== Danio rerio atp1b2a (Sodium/potassium-transporting ATPase subunit beta) ==

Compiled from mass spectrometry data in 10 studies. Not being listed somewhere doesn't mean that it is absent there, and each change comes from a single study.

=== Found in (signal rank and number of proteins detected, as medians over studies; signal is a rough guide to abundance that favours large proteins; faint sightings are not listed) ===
  tectum and habenula	#82 of 720 (1 study)
  telencephalon	#180 of 700 (1 study)
  embryo	#640 of 4600 (2 studies, 490 to 790)
  medulla oblongata	#280 of 580 (1 study)
  eye	#560 of 1700 (2 studies, 240 to 870)
  larva	#560 of 1300 (1 study)
  PAC2 cells	#2400 of 6400 (1 study)
  ventricle	#2900 of 5000 (1 study)
  atrium	#3300 of 5300 (1 study)
  larval trunk	#3700 of 5700 (1 study)

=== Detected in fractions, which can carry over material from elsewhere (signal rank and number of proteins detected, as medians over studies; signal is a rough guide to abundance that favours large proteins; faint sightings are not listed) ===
  brain, myelin	#44 of 480 (1 study)
  retina photoreceptors, outer segments	#280 of 1000 (1 study)